== CG8745 (Alanine--glyoxylate aminotransferase 2-like) in Drosophila melanogaster ==

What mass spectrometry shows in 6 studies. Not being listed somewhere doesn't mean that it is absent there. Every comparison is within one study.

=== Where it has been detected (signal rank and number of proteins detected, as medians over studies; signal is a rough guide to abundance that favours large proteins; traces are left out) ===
* prepupa [rank 2800 of 6900 (1 study)]
* larva [rank 2600 of 5100 (2 studies, 2400 to 2700)]
* head [rank 3000 of 5800 (2 studies, 2000 to 4000)]

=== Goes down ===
* POLγ exonuclease-deficient mtDNA mutator vs tamas wild-type control, in fat body of third instar Drosophila melanogaster larvae: 3.4× (n=4)
* P. entomophila infection (16 h) vs uninfected, in dissected guts of adult male Drosophila melanogaster: quantified only in male uninfected (n=5)
* P. entomophila infection (16 h) vs uninfected, in dissected guts of adult female Drosophila melanogaster: quantified only in female uninfected (n=5)
* POLγ exonuclease-deficient mtDNA mutator vs tamas wild-type control, in whole third instar Drosophila melanogaster larvae: 3.2× (n=4)

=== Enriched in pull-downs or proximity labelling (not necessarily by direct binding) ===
* cytosolic V5-TurboID vs lacZ without TurboID, in NeutrAvidin pull-downs of biotinylated proteins from fat body of non-ablated Drosophila melanogaster larvae, sampled at the 0 h time point: 36× (n=3)